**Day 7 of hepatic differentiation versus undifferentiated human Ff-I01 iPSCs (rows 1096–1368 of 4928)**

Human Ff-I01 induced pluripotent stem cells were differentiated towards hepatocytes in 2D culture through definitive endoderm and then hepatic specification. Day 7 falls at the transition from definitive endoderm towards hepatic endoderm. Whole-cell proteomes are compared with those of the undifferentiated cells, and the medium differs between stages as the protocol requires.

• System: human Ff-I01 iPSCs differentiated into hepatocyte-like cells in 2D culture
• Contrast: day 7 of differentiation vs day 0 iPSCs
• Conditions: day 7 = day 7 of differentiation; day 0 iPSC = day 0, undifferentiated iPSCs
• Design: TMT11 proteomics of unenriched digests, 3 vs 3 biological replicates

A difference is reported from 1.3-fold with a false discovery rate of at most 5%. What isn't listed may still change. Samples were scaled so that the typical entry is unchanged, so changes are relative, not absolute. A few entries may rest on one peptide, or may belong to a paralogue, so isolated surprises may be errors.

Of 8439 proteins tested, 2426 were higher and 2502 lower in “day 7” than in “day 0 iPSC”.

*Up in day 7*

| gene | protein name | fold change | consistent replicates |
| --- | --- | --- | --- |
| CKAP4 | Cytoskeleton-associated protein 4 | 3.1× | 3/3 |
| SEL1L | Protein sel-1 homolog 1 | 3× | 3/3 |
| CPT1A | Carnitine O-palmitoyltransferase 1, liver isoform | 3× | 3/3 |
| TOR1AIP1 | Torsin-1A-interacting protein 1 | 3× | 3/3 |
| PLEKHB2 | Pleckstrin homology domain-containing family B member 2 | 3× | 3/3 |
| XIRP2 | Xin actin-binding repeat-containing protein 2 | 3× | 3/3 |
| RETSAT | All-trans-retinol 13,14-reductase | 3× | 3/3 |
| DNAJC16 | DnaJ homolog subfamily C member 16 | 3× | 3/3 |
| LRRC8E | Volume-regulated anion channel subunit LRRC8E | 3× | 3/3 |
| CTDNEP1 | CTD nuclear envelope phosphatase 1 | 3× | 3/3 |
| BNIP3 | BCL2/adenovirus E1B 19 kDa protein-interacting protein 3 | 3× | 2/2 |
| LPGAT1 | Acyl-CoA:lysophosphatidylglycerol acyltransferase 1 | 3× | 3/3 |
| POFUT1 | GDP-fucose protein O-fucosyltransferase 1 | 3× | 3/3 |
| ALDH3A2 | Aldehyde dehydrogenase family 3 member A2 | 3× | 3/3 |
| HMOX2 | Heme oxygenase 2 | 3× | 3/3 |
| PNPLA3 | 1-acylglycerol-3-phosphate O-acyltransferase PNPLA3 | 3× | 3/3 |
| SUMF2 | Sulfatase-modifying factor 2 | 3× | 3/3 |
| FMO5 | Flavin-containing monooxygenase 5 | 3× | 3/3 |
| SRSF12 | Serine/arginine-rich splicing factor 12 | 3× | 3/3 |
| TMEM39A | Transmembrane protein 39A | 3× | 2/2 |
| CDYL2 | Chromodomain Y-like protein 2 | 3× | 3/3 |
| ERGIC2 | Endoplasmic reticulum-Golgi intermediate compartment protein 2 | 3× | 3/3 |
| STOML1 | Stomatin-like protein 1 | 3× | 3/3 |
| VEZT | Vezatin | 3× | 3/3 |
| TMEM33 | Transmembrane protein 33 | 3× | 3/3 |
| KLHDC8B | Kelch domain-containing protein 8B | 3× | 3/3 |
| SLC46A3 | Lysosomal proton-coupled steroid conjugate and bile acid symporter SLC46A3 | 3× | 2/2 |
| RADIL | Ras-associating and dilute domain-containing protein | 3× | 3/3 |
| UAP1L1 | UDP-N-acetylhexosamine pyrophosphorylase-like protein 1 | 3× | 3/3 |
| PROS1 | Vitamin K-dependent protein S | 3× | 3/3 |
| INA | Alpha-internexin | 3× | 3/3 |
| SPINT2 | Kunitz-type protease inhibitor 2 | 3× | 3/3 |
| SLC41A3 | Solute carrier family 41 member 3 | 3× | 3/3 |
| CORO2A | Coronin-2A | 3× | 3/3 |
| PDIA5 | Protein disulfide-isomerase A5 | 3× | 3/3 |
| AK3 | GTP:AMP phosphotransferase AK3, mitochondrial | 3× | 3/3 |
| MAVS | Mitochondrial antiviral-signaling protein | 3× | 3/3 |
| MACROH2A1 | Core histone macro-H2A.1 | 3× | 3/3 |
| NOTCH3 | Neurogenic locus notch homolog protein 3 | 3× | 3/3 |
| NECTIN2 | Nectin-2 | 3× | 3/3 |
| MATN3 | Matrilin-3 | 3× | 3/3 |
| TFF1 | Trefoil factor 1 | 3× | 3/3 |
| DDOST | Dolichyl-diphosphooligosaccharide--protein glycosyltransferase 48 kDa subunit | 3× | 3/3 |
| TMEM199 | Transmembrane protein 199 | 3× | 3/3 |
| SEC22A | Vesicle-trafficking protein SEC22a | 3× | 3/3 |
| CHP1 | Calcineurin B homologous protein 1 | 3× | 3/3 |
| TSPAN31 | Tetraspanin-31 | 3× | 2/2 |
| SYNE3 | Nesprin-3 | 3× | 3/3 |
| BORCS6 | BLOC-1-related complex subunit 6 | 3× | 3/3 |
| MAFG | Transcription factor MafG | 3× | 3/3 |
| OXSM | 3-oxoacyl-[acyl-carrier-protein] synthase, mitochondrial | 2.9× | 3/3 |
| TLNRD1 | Talin rod domain-containing protein 1 | 2.9× | 3/3 |
| BPNT2 | Golgi-resident adenosine 3',5'-bisphosphate 3'-phosphatase | 2.9× | 3/3 |
| ATP2A2 | Sarcoplasmic/endoplasmic reticulum calcium ATPase 2 | 2.9× | 3/3 |
| ATP5F1EP2 | ATP synthase subunit epsilon-like protein, mitochondrial | 2.9× | 3/3 |
| CDC42SE2 | CDC42 small effector protein 2 | 2.9× | 2/2 |
| DIPK2A | Divergent protein kinase domain 2A | 2.9× | 3/3 |
| MBOAT2 | Lysophospholipid acyltransferase 2 | 2.9× | 2/2 |
| TMEM258 | Transmembrane protein 258 | 2.9× | 2/2 |
| MARCHF6 | E3 ubiquitin-protein ligase MARCHF6 | 2.9× | 3/3 |
| EMD | Emerin | 2.9× | 3/3 |
| DOLPP1 | Dolichyldiphosphatase 1 | 2.9× | 3/3 |
| SOWAHB | Ankyrin repeat domain-containing protein SOWAHB | 2.9× | 2/2 |
| NOMO1 | BOS complex subunit NOMO1 | 2.9× | 3/3 |
| CCDC40 | Coiled-coil domain-containing protein 40 | 2.9× | 3/3 |
| ERP44 | Endoplasmic reticulum resident protein 44 | 2.9× | 3/3 |
| CD63 | Tetraspanin | 2.9× | 3/3 |
| LASS5 | Ceramide synthase 5 | 2.9× | 3/3 |
| SAP30L | Histone deacetylase complex subunit SAP30L | 2.9× | 3/3 |
| PLP2 | Proteolipid protein 2 | 2.9× | 3/3 |
| NOMO2 | BOS complex subunit NOMO2 | 2.9× | 3/3 |
| TMEM35B | Transmembrane protein 35B | 2.9× | 2/2 |
| PCBD1 | Pterin-4-alpha-carbinolamine dehydratase | 2.9× | 3/3 |
| ATP6AP1 | V-type proton ATPase subunit S1 | 2.9× | 3/3 |
| RCE1 | CAAX prenyl protease 2 | 2.9× | 3/3 |
| MMP15 | Matrix metalloproteinase-15 | 2.9× | 3/3 |
| STX17 | Syntaxin-17 | 2.9× | 3/3 |
| ORAI1 | Calcium release-activated calcium channel protein 1 | 2.9× | 3/3 |
| CISD2 | CDGSH iron-sulfur domain-containing protein 2 | 2.9× | 3/3 |
| TGOLN2 | Trans-Golgi network integral membrane protein 2 | 2.9× | 3/3 |
| LYSMD3 | LysM and putative peptidoglycan-binding domain-containing protein 3 | 2.9× | 3/3 |
| PLEKHH3 | Pleckstrin homology domain-containing family H member 3 | 2.9× | 2/2 |
| VAPB | Vesicle-associated membrane protein-associated protein B/C | 2.9× | 3/3 |
| MFSD10 | Major facilitator superfamily domain-containing protein 10 | 2.9× | 3/3 |
| POR | NADPH--cytochrome P450 reductase | 2.9× | 3/3 |
| GREB1 | Protein GREB1 | 2.9× | 2/2 |
| GDF3 | Growth/differentiation factor 3 | 2.9× | 3/3 |
| JAGN1 | Protein jagunal homolog 1 | 2.9× | 3/3 |
| TNRC18 | Trinucleotide repeat-containing gene 18 protein | 2.9× | 3/3 |
| B3GLCT | Beta-1,3-glucosyltransferase | 2.9× | 3/3 |
| USP43 | Ubiquitin carboxyl-terminal hydrolase 43 | 2.9× | 3/3 |
| MMTAG2 | Multiple myeloma tumor-associated protein 2 | 2.9× | 3/3 |
| POMGNT2 | Protein O-linked-mannose beta-1,4-N-acetylglucosaminyltransferase 2 | 2.9× | 2/2 |
| KRTCAP2 | Dolichyl-diphosphooligosaccharide--protein glycosyltransferase subunit KCP2 | 2.9× | 2/2 |
| NMU | Neuromedin-U | 2.9× | 3/3 |
| ABHD5 | 1-acylglycerol-3-phosphate O-acyltransferase ABHD5 | 2.8× | 3/3 |
| S100A13 | Protein S100-A13 | 2.8× | 3/3 |
| HERPUD1 | Homocysteine-responsive endoplasmic reticulum-resident ubiquitin-like domain member 1 protein | 2.8× | 3/3 |
| COL5A1 | Collagen alpha-1(V) chain | 2.8× | 3/3 |
| SCD | Stearoyl-CoA desaturase | 2.8× | 3/3 |
| ARHGAP42 | Rho GTPase-activating protein 42 | 2.8× | 3/3 |
| TRPV4 | Transient receptor potential cation channel subfamily V member 4 | 2.8× | 3/3 |
| SLC9A1 | Sodium/hydrogen exchanger | 2.8× | 3/3 |
| EXT2 | Exostosin-2 | 2.8× | 3/3 |
| DPY19L4 | Probable C-mannosyltransferase DPY19L4 | 2.8× | 2/2 |
| TMEM161A | Transmembrane protein 161A | 2.8× | 3/3 |
| FOXK1 | Forkhead box protein K1 | 2.8× | 3/3 |
| DNAJB11 | DnaJ homolog subfamily B member 11 | 2.8× | 3/3 |
| ABHD6 | Monoacylglycerol lipase ABHD6 | 2.8× | 3/3 |
| ENTPD6 | Ectonucleoside triphosphate diphosphohydrolase 6 | 2.8× | 3/3 |
| TP53I11 | Tumor protein p53-inducible protein 11 | 2.8× | 3/3 |
| P4HB | Protein disulfide-isomerase | 2.8× | 3/3 |
| PNPLA6 | Patatin-like phospholipase domain-containing protein 6 | 2.8× | 3/3 |
| ARL6IP6 | ADP-ribosylation factor-like protein 6-interacting protein 6 | 2.8× | 3/3 |
| SEMA5A | Semaphorin-5A | 2.8× | 3/3 |
| FCGRT | IgG receptor FcRn large subunit p51 | 2.8× | 3/3 |
| HACD1 | Very-long-chain (3R)-3-hydroxyacyl-CoA dehydratase 1 | 2.8× | 2/2 |
| NKRF | NF-kappa-B-repressing factor | 2.8× | 3/3 |
| LMF1 | Lipase maturation factor 1 | 2.8× | 3/3 |
| PPL | Periplakin | 2.8× | 3/3 |
| RNF19A | E3 ubiquitin-protein ligase RNF19A | 2.8× | 2/2 |
| SLC6A4 | Sodium-dependent serotonin transporter | 2.8× | 2/2 |
| SLC33A1 | Acetyl-coenzyme A transporter 1 | 2.8× | 3/3 |
| RP2 | Protein XRP2 | 2.8× | 3/3 |
| VWCE | von Willebrand factor C and EGF domain-containing protein | 2.8× | 2/2 |
| RMDN3 | Regulator of microtubule dynamics protein 3 | 2.8× | 3/3 |
| TMX2 | Thioredoxin-related transmembrane protein 2 | 2.8× | 3/3 |
| GATM | Glycine amidinotransferase, mitochondrial | 2.8× | 3/3 |
| LEMD3 | Inner nuclear membrane protein Man1 | 2.8× | 3/3 |
| B4GALT7 | Beta-1,4-galactosyltransferase 7 | 2.8× | 3/3 |
| TPK1 | Thiamin pyrophosphokinase 1 | 2.8× | 3/3 |
| GAB2 | GRB2-associated-binding protein 2 | 2.8× | 3/3 |
| NUS1 | Dehydrodolichyl diphosphate synthase complex subunit NUS1 | 2.8× | 3/3 |
| PGM1 | Phosphoglucomutase-1 | 2.7× | 3/3 |
| DNMBP | Dynamin-binding protein | 2.7× | 3/3 |
| C1S | Complement C1s subcomponent | 2.7× | 3/3 |

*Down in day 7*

| gene name | name | fold change | consistent replicates |
| --- | --- | --- | --- |
| STK39 | STE20/SPS1-related proline-alanine-rich protein kinase | 2.7× | 3/3 |
| TCF12 | Transcription factor 12 | 2.7× | 3/3 |
| ACO1 | Cytoplasmic aconitate hydratase | 2.7× | 3/3 |
| PDLIM4 | PDZ and LIM domain protein 4 | 2.7× | 3/3 |
| ACSM3 | Acyl-coenzyme A synthetase ACSM3, mitochondrial | 2.7× | 3/3 |
| KCTD12 | BTB/POZ domain-containing protein KCTD12 | 2.7× | 3/3 |
| RAB19 | Ras-related protein Rab-19 | 2.7× | 3/3 |
| RNASEH2C | Ribonuclease H2 subunit C | 2.7× | 3/3 |
| C1orf226 | Uncharacterized protein C1orf226 | 2.7× | 3/3 |
| TMSB4X | Thymosin beta-4 | 2.7× | 3/3 |
| SSNA1 | Microtubule nucleation factor SSNA1 | 2.7× | 3/3 |
| LARP1 | La-related protein 1 | 2.7× | 3/3 |
| ANO1 | Anoctamin | 2.7× | 3/3 |
| FARSA | Phenylalanine--tRNA ligase alpha subunit | 2.7× | 3/3 |
| ACLY | ATP-citrate synthase | 2.7× | 3/3 |
| CRYBG1 | Beta/gamma crystallin domain-containing protein 1 | 2.7× | 3/3 |
| HDAC4 | Histone deacetylase 4 | 2.7× | 3/3 |
| SUGT1 | Protein SGT1 homolog | 2.7× | 3/3 |
| ANKRD10 | Ankyrin repeat domain-containing protein 10 | 2.7× | 3/3 |
| WASF3 | Actin-binding protein WASF3 | 2.7× | 3/3 |
| MYH10 | Myosin-10 | 2.7× | 3/3 |
| DPH2 | 2-(3-amino-3-carboxypropyl)histidine synthase subunit 2 | 2.7× | 3/3 |
| SHANK2 | SH3 and multiple ankyrin repeat domains protein 2 | 2.7× | 3/3 |
| RBBP9 | Serine hydrolase RBBP9 | 2.7× | 3/3 |
| PIN4 | Peptidyl-prolyl cis-trans isomerase NIMA-interacting 4 | 2.7× | 3/3 |
| OSBPL10 | Oxysterol-binding protein-related protein 10 | 2.7× | 2/2 |
| SMC4 | Structural maintenance of chromosomes protein 4 | 2.7× | 3/3 |
| IDH2 | Isocitrate dehydrogenase [NADP], mitochondrial | 2.7× | 3/3 |
| CYB5R2 | NADH-cytochrome b5 reductase 2 | 2.7× | 3/3 |
| YBX2 | Y-box-binding protein 2 | 2.7× | 3/3 |
| AVEN | Cell death regulator Aven | 2.7× | 3/3 |
| EIF4A2 | Eukaryotic initiation factor 4A-II | 2.7× | 3/3 |
| HTT | Huntingtin | 2.7× | 3/3 |
| BCL9 | B-cell CLL/lymphoma 9 protein | 2.7× | 3/3 |
| PPP6R3 | Serine/threonine-protein phosphatase 6 regulatory subunit 3 | 2.7× | 3/3 |
| CDK4 | Cyclin-dependent kinase 4 | 2.7× | 3/3 |
| TOP2A | DNA topoisomerase 2-alpha | 2.7× | 3/3 |
| YBX3 | Y-box-binding protein 3 | 2.7× | 3/3 |
| LAP3 | Cytosol aminopeptidase | 2.7× | 3/3 |
| ALPL | Alkaline phosphatase, tissue-nonspecific isozyme | 2.7× | 3/3 |
| ROBO2 | Roundabout homolog 2 | 2.7× | 3/3 |
| APBA2 | Amyloid-beta A4 precursor protein-binding family A member 2 | 2.7× | 3/3 |
| GOT1 | Aspartate aminotransferase, cytoplasmic | 2.7× | 3/3 |
| MCM8 | DNA helicase MCM8 | 2.7× | 2/2 |
| PITPNB | Phosphatidylinositol transfer protein beta isoform | 2.7× | 3/3 |
| ACAP2 | Arf-GAP with coiled-coil, ANK repeat and PH domain-containing protein 2 | 2.7× | 3/3 |
| RABGAP1 | Rab GTPase-activating protein 1 | 2.7× | 3/3 |
| HAUS4 | HAUS augmin-like complex subunit 4 | 2.7× | 3/3 |
| PRPSAP2 | Phosphoribosyl pyrophosphate synthase-associated protein 2 | 2.7× | 3/3 |
| PLEKHG4B | Pleckstrin homology domain-containing family G member 4B | 2.7× | 3/3 |
| HARS1 | Histidine--tRNA ligase, cytoplasmic | 2.7× | 3/3 |
| UBR4 | E3 ubiquitin-protein ligase UBR4 | 2.7× | 3/3 |
| LIPA | Lysosomal acid lipase/cholesteryl ester hydrolase | 2.7× | 3/3 |
| N4BP1 | NEDD4-binding protein 1 | 2.7× | 3/3 |
| ANAPC13 | Anaphase-promoting complex subunit 13 | 2.7× | 3/3 |
| SRPK1 | SRSF protein kinase 1 | 2.7× | 3/3 |
| SARG | Specifically androgen-regulated gene protein | 2.7× | 3/3 |
| STYX | Serine/threonine/tyrosine-interacting protein | 2.7× | 3/3 |
| DYNC1I2 | Cytoplasmic dynein 1 intermediate chain 2 | 2.7× | 3/3 |
| ABCE1 | ATP-binding cassette sub-family E member 1 | 2.7× | 3/3 |
| GABARAPL2 | Gamma-aminobutyric acid receptor-associated protein-like 2 | 2.7× | 3/3 |
| UBFD1 | Ubiquitin domain-containing protein UBFD1 | 2.6× | 3/3 |
| GCN1 | Stalled ribosome sensor GCN1 | 2.6× | 3/3 |
| AHCYL1 | S-adenosylhomocysteine hydrolase-like protein 1 | 2.6× | 3/3 |
| TRMT11 | tRNA (guanine(10)-N2)-methyltransferase homolog | 2.6× | 3/3 |
| ARL2 | ADP-ribosylation factor-like protein 2 | 2.6× | 3/3 |
| UBAC1 | Ubiquitin-associated domain-containing protein 1 | 2.6× | 3/3 |
| LRRC42 | Leucine-rich repeat-containing protein 42 | 2.6× | 3/3 |
| GSTCD | Glutathione S-transferase C-terminal domain-containing protein | 2.6× | 3/3 |
| RPE | Ribulose-phosphate 3-epimerase | 2.6× | 3/3 |
| PECAM1 | Platelet endothelial cell adhesion molecule | 2.6× | 2/2 |
| XPO1 | Exportin-1 | 2.6× | 3/3 |
| CAST | Calpastatin | 2.6× | 3/3 |
| SLC2A1 | Solute carrier family 2, facilitated glucose transporter member 1 | 2.6× | 3/3 |
| MLH1 | DNA mismatch repair protein Mlh1 | 2.6× | 3/3 |
| Mgu | Uroporphyrinogen-III synthase | 2.6× | 3/3 |
| USP4 | Ubiquitin carboxyl-terminal hydrolase 4 | 2.6× | 3/3 |
| SLC1A5 | Neutral amino acid transporter B(0) | 2.6× | 3/3 |
| STK33 | Serine/threonine-protein kinase 33 | 2.6× | 3/3 |
| CSRP1 | Cysteine and glycine-rich protein 1 | 2.6× | 3/3 |
| BLVRA | Biliverdin reductase A | 2.6× | 3/3 |
| RPL35 | Large ribosomal subunit protein uL29 | 2.6× | 3/3 |
| TGS1 | Trimethylguanosine synthase | 2.6× | 3/3 |
| ATXN3 | Ataxin-3 | 2.6× | 3/3 |
| ABI2 | Abl interactor 2 | 2.6× | 3/3 |
| FBXO21 | F-box only protein 21 | 2.6× | 3/3 |
| PLXND1 | Plexin-D1 | 2.6× | 3/3 |
| APPL2 | DCC-interacting protein 13-beta | 2.6× | 3/3 |
| ATG3 | Ubiquitin-like-conjugating enzyme ATG3 | 2.6× | 3/3 |
| AURKA | Aurora kinase A | 2.6× | 3/3 |
| SLC4A7 | Sodium bicarbonate cotransporter 3 | 2.6× | 3/3 |
| OLFML3 | Olfactomedin-like protein 3 | 2.6× | 3/3 |
| KYAT3 | Kynurenine--oxoglutarate transaminase 3 | 2.6× | 3/3 |
| SLIT2 | Slit homolog 2 protein | 2.6× | 3/3 |
| CHEK1 | Serine/threonine-protein kinase Chk1 | 2.6× | 3/3 |
| BBS9 | Protein PTHB1 | 2.6× | 2/2 |
| PGM2 | Phosphopentomutase | 2.6× | 3/3 |
| RAD51 | DNA repair protein RAD51 homolog 1 | 2.6× | 3/3 |
| PROM1 | Prominin-1 | 2.6× | 3/3 |
| DHRS11 | Dehydrogenase/reductase SDR family member 11 | 2.6× | 3/3 |
| CIT | Citron Rho-interacting kinase | 2.6× | 3/3 |
| UNG | Uracil-DNA glycosylase | 2.6× | 3/3 |
| TRIO | Triple functional domain protein | 2.6× | 3/3 |
| DYNLT1 | Dynein light chain Tctex-type 1 | 2.6× | 3/3 |
| HUWE1 | E3 ubiquitin-protein ligase HUWE1 | 2.6× | 3/3 |
| RAP1GDS1 | Rap1 GTPase-GDP dissociation stimulator 1 | 2.6× | 3/3 |
| AARS1 | Alanine--tRNA ligase, cytoplasmic | 2.6× | 3/3 |
| IARS1 | Isoleucine--tRNA ligase, cytoplasmic | 2.6× | 3/3 |
| FKBP3 | Peptidyl-prolyl cis-trans isomerase FKBP3 | 2.6× | 3/3 |
| TRIM2 | Tripartite motif-containing protein 2 | 2.6× | 3/3 |
| PTPA | Serine/threonine-protein phosphatase 2A activator | 2.6× | 3/3 |
| DHPS | Deoxyhypusine synthase | 2.6× | 3/3 |
| PIK3R2 | Phosphatidylinositol 3-kinase regulatory subunit beta | 2.6× | 3/3 |
| MYL12A | Myosin regulatory light chain 12A | 2.6× | 3/3 |
| CSTB | Cystatin-B | 2.6× | 3/3 |
| ATXN10 | Ataxin-10 | 2.6× | 3/3 |
| NUDCD1 | NudC domain-containing protein 1 | 2.6× | 3/3 |
| KLHDC4 | Kelch domain-containing protein 4 | 2.6× | 3/3 |
| UBAP2L | Ubiquitin-associated protein 2-like | 2.6× | 3/3 |
| CCDC6 | Coiled-coil domain-containing protein 6 | 2.6× | 3/3 |
| STAT5A | Signal transducer and activator of transcription | 2.5× | 3/3 |
| CAND2 | Cullin-associated NEDD8-dissociated protein 2 | 2.5× | 3/3 |
| PALD1 | Paladin | 2.5× | 3/3 |
| CTH | Cystathionine gamma-lyase | 2.5× | 3/3 |
| CAVIN1 | Caveolae-associated protein 1 | 2.5× | 3/3 |
| CSDE1 | Cold shock domain-containing protein E1 | 2.5× | 3/3 |
| SIRT5 | NAD-dependent protein deacylase sirtuin-5, mitochondrial | 2.5× | 3/3 |
| PHPT1 | 14 kDa phosphohistidine phosphatase | 2.5× | 3/3 |
| XPOT | Exportin-T | 2.5× | 3/3 |
| FSBP | Fibrinogen silencer-binding protein | 2.5× | 3/3 |
| ZFAND1 | AN1-type zinc finger protein 1 | 2.5× | 3/3 |
| FAM98A | Protein FAM98A | 2.5× | 3/3 |
| RPS9 | Small ribosomal subunit protein uS4 | 2.5× | 3/3 |
| FANCA | Fanconi anemia group A protein | 2.5× | 3/3 |
| GPN1 | GPN-loop GTPase 1 | 2.5× | 3/3 |
| DYNC1H1 | Cytoplasmic dynein 1 heavy chain 1 | 2.5× | 3/3 |
| SMC2 | Structural maintenance of chromosomes protein 2 | 2.5× | 3/3 |